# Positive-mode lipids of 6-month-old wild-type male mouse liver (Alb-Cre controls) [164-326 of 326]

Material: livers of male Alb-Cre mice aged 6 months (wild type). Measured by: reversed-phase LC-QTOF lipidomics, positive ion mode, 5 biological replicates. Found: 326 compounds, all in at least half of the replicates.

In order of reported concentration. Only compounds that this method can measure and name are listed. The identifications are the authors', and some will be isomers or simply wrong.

• TG 18:1_20:1_22:1
• TG 18:1_18:2_24:1
• TG 18:2_22:4_22:6
• TG 14:0_14:0_20:4
• TG 14:0_16:1_18:4
• TG 15:0_18:2_22:6
• TG 17:1_18:1_22:6
• TG 18:1_20:1_22:3
• LPC 20:0
• TG 16:0_18:1_19:0
• Sphingosine
• TG 18:1_22:4_22:6
• TG O-18:0_18:1_20:4
• LPC 20:2
• TG O-16:0_16:0_22:4
• TG 16:0_18:1_18:2;O
• BMP 18:2_22:6
• TG 17:0_18:1_20:4
• SM 34:0;O2
• TG 18:1_18:2_21:0
• TG 17:1_18:2_22:6
• TG 18:0_20:4_22:6
• TG O-18:1_16:0_18:2
• LPC 20:1
• TG 16:0_18:1_8:0
• TG O-18:0_18:1_18:2
• TG 18:1_19:0_20:3
• SM 34:2;O2
• BMP 18:1_22:6
• TG 15:1_16:1_18:2
• TG O-16:0_16:0_18:1
• LPC 19:0
• TG 10:0_16:0_18:1
• DG 16:0_16:1
• TG O-20:1_16:0_18:1
• TG 17:0_18:1_22:6
• CAR 20:0
• CAR 16:1
• DG 18:2_18:3
• TG 17:0_18:1_22:5
• TG O-18:0_16:0_18:1
• DG 18:2_22:6
• TG 10:0_16:0_20:4
• BMP 22:6_22:6
• DG 18:2_20:1
• TG 54:4
• TG 18:1_22:4_22:5
• LPC 17:0
• DG 18:2_20:2
• TG 18:1_18:1_24:0
• TG O-20:1_18:1_18:2
• TG 16:0_18:1_24:0
• TG O-18:0_18:1_20:1
• TG O-20:0_18:1_18:2
• SM 36:2;O2
• TG 16:0_18:2_8:0
• TG 18:1_18:1_21:0
• TG 15:0_16:0_16:1
• TG 14:0_16:1_17:1
• DG 18:2_22:4
• CAR 22:5
• SM 35:4;O2
• TG 17:1_18:1_22:3
• LPC 22:5
• TG 50:2
• TG O-16:0_16:0_18:2
• TG 16:0_18:2_18:2;O
• TG O-20:0_16:0_18:1
• TG 18:1_18:2_18:2;O
• TG 18:1_18:1_18:2;O
• CAR 18:1;O
• TG 16:0_18:1_18:3;O
• TG 14:0_22:6_22:6
• TG 18:1_18:2_8:0
• SM 43:1;O2
• TG 10:0_18:2_18:2
• SM 40:0;O2
• TG 13:0_16:1_18:2
• TG O-20:0_18:1_20:1
• TG 16:0_18:1_22:6;O
• TG 18:1_18:1_18:1;O
• SM 35:1;O2
• DG 18:1_20:1
• TG 15:0_16:0_22:6
• DG 14:0_18:2
• DG 18:0_22:6
• TG 18:1_22:1_22:4
• TG O-18:0_18:0_22:4
• TG 16:0_18:2_22:6;O
• TG 16:1_18:2_8:0
• DG 16:2_18:2
• CAR 22:0
• TG 18:1_18:2_23:0
• LPC 18:3
• TG O-20:0_16:0_20:1
• CAR 14:0
• CAR 14:1
• TG 16:0_22:6_8:0
• TG 18:1_20:3_24:0
• TG 20:2_22:6_22:6
• TG 18:2_18:2_23:0
• TG 62:5
• TG 14:0_15:1_16:1
• DG 16:1_20:4
• TG 18:1_18:1_23:0
• TG 16:0_18:1_23:0
• TG 12:1_16:0_22:6
• TG 16:0_20:4_8:0
• TG 18:1_18:1_18:3;O
• LPC 22:0
• TG 16:0_18:1_18:1;O
• BMP 22:5_22:6
• TG 59:9
• TG O-16:1_18:1_18:2
• TG 55:9
• SM 43:2;O2
• TG 15:2_16:0_22:6
• DG 16:1_22:6
• DG 18:1_22:4
• TG 16:0_18:2_9:0;CHO
• SM 42:0;O2
• TG 20:4_22:6_22:6
• TG O-18:0_16:0_18:0
• DG 18:1_22:5
• SM 32:1;O2
• CAR 18:2;O
• DG 17:1_18:1
• TG O-20:0_18:0_22:4
• TG 16:0_18:1_26:0
• SM 36:0;O2
• TG 12:0_12:1_16:0
• DG 20:1_20:4
• DG 17:1_18:2
• TG O-20:1_20:1_20:1
• TG 18:1_18:1_26:0
• SM 38:0;O2
• TG 50:3
• DG 15:0_18:2
• DG 18:1_24:6
• TG 16:0_18:1_9:0;CHO
• DG 20:4_22:6
• LPC 22:1
• DG 18:2_24:6
• TG 16:0_18:1_25:0
• DG 16:0_17:1
• TG 18:1_18:1_25:0
• DG 18:2_22:1
• DG 18:1_24:5
• DG 17:0_18:1
• TG 16:1_18:2_16:1;O
• DG 18:2_19:0
• DG 18:1_22:1
• DG 17:0_20:4
• DG 18:1_22:3
• DG 20:3_22:6
• TG 22:4_22:6_22:6
• DG 17:0_22:6
• DG 15:0_20:4
• TG 16:0_18:1_8:0;CHO
• SM 42:4;O2
• DG 18:1_24:4
• DG 18:1_19:0
• DG 18:1_24:1